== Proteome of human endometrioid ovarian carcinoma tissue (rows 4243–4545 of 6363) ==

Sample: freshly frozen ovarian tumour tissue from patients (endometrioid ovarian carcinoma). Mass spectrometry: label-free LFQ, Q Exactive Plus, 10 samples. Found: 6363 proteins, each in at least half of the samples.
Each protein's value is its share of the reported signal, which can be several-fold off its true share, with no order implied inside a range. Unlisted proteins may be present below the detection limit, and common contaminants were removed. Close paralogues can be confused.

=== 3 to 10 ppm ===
- AAMDC
- AATF
- ABCB10
- ABCC4
- ACYP1
- ACYP2
- AGPAT3
- AGPAT5
- AIF1L
- ALG10B/ALG10
- ALG6
- AMDHD2
- ANKS1A
- APOBEC3G
- ARHGAP4
- ARHGEF6
- ARMC9
- ARRB2
- AS3MT
- ASCC1
- ATE1
- ATXN3
- AUP1
- BAK1
- BCL2L15
- BLOC1S3
- BLOC1S6
- BOD1L1
- BPI
- BPTF
- BRAT1
- BSDC1
- BTAF1
- C1orf198
- C1orf87
- CAPN7
- CASP10
- CCDC12
- CCDC88A
- CDC42BPA
- CDC42EP4
- CDC42SE2
- CDH3
- CDK1
- CEPT1
- CFAP298
- CHD1L
- CHD2
- CHUK
- CIAO2B
- CLASP2
- CLIC3
- CLIC5
- CNOT10
- COMMD1
- COQ3
- COX15
- CREG1
- CROCC2
- CSTF2T
- DCAF1
- DDB2
- DDX31
- DDX52
- DGAT1
- DICER1
- DIPK2A
- DIS3L2
- DMAC2L
- DOCK5
- DOCK9
- ECE1
- EFHD1
- EFR3A
- EHBP1
- EHBP1L1
- EI24
- ELF1
- ENPP1
- EPB41L5
- ERCC5
- EXOSC6
- FAS
- FCGR1A/FCGR1BP
- FCGR3A
- FOXK1
- FOXRED1
- FPGT
- FRYL
- FXR2
- FZD6
- GALNS
- GET4
- GGA2
- GID8
- GIT1
- GLRX5
- GLYATL2
- GOLGA1
- GPAA1
- GPRC5C
- GRHL2
- GSK3A
- GTF2B
- HEATR3
- HMGCS1
- HS2ST1
- HSF1
- IDNK
- IER3IP1
- IGF2BP3
- IGHD
- IGKV1-27
- IKBKG
- IL18
- INPP5D
- INPPL1
- INTS11
- INTS6
- INTS7
- IRAK4
- IRF2BP1
- ITGA5
- ITGAX
- KANK1
- KAT7
- KIF21A
- KIF23
- KRR1
- LCLAT1
- LCMT1
- LCP2
- LOXL2
- LOXL3
- LRIG1
- LRRC41
- LRSAM1
- LUZP1
- MAN1A1
- MANBA
- MAP1LC3B/MAP1LC3B2
- MAPRE3
- MCAT
- MCMBP
- MECR
- MEIS1
- METTL26
- MICAL1
- MICU1
- MOB2
- MRPL10
- MRPL18
- MRPL22
- MRPL27
- MRPL40
- MRPS6
- MST1
- MTA3
- N4BP3
- NBEAL2
- NCK2
- NDC1
- NFIA
- NFIB
- NFYA
- NLRP2
- NOL11
- NPC1
- NR2F2
- NRP2
- NSA2
- NTMT1
- NUDT15
- NUDT19
- NUFIP2
- OAS1
- OSBPL9
- OTUD7B
- OTULIN
- OXSM
- P3H3
- PALS2
- PARS2
- PATL1
- PCIF1
- PCYOX1L
- PIK3C2B
- PIK3CB
- PLEKHA6
- PLEKHA7
- PLPP3
- PNPLA8
- POLD1
- POLR3A
- PPHLN1
- PPP1R10
- PPP1R12C
- PPP1R14B
- PRAG1
- PREX1
- PRPF38B
- PSEN2
- PSMG3
- PTPRG
- QPCT
- RAB4B
- RAD18
- RB1
- RBBP6
- RBM34
- RBPJ
- RFC1
- RNASE1
- RNF126
- RNF7
- RPS6KA5
- RPS6KB1
- RRP1
- RTN1
- S100A14
- SAP30BP
- SARG
- SDC2
- SDF2
- SELENOM
- SELENOS
- SELENOT
- SEPTIN5
- SETD3
- SFRP1
- SH3BP4
- SIRPA
- SIRT2
- SLC12A6
- SLC27A3
- SLC30A5
- SLC30A9
- SLC35E1
- SMAD2
- SMC6
- SMG1
- SMNDC1
- SNAP29
- SNAPIN
- SNCA
- SNF8
- SP1
- SPG7
- SPPL2A
- STAG1
- STK38L
- STUB1
- STX16
- STX3
- SULT2B1
- TAPBPL
- TASOR
- TBC1D1
- TBC1D10B
- TELO2
- TFIP11
- THAP12
- THEMIS2
- THTPA
- THUMPD3
- TLR3
- TM7SF2
- TMEM106B
- TMEM120A
- TMEM209
- TMEM245
- TMF1
- TOMM6
- TOR1B
- TOR4A
- TRAPPC1
- TRAPPC6B
- TRIM56
- TTYH3
- UBAP2
- UBR5
- UPP1
- UQCC1
- URB2
- USP32/USP6
- USP6NL
- UTP23
- VAV1
- VILL
- VPS13A
- VPS37A
- WAC
- WASH3P/WASH2P/WASHC1/…
- WDR59
- XAF1
- XPNPEP3
- XPR1
- YES1
- YIF1A
- YIPF3
- ZFP36L2
- ZNF428
- ZNF787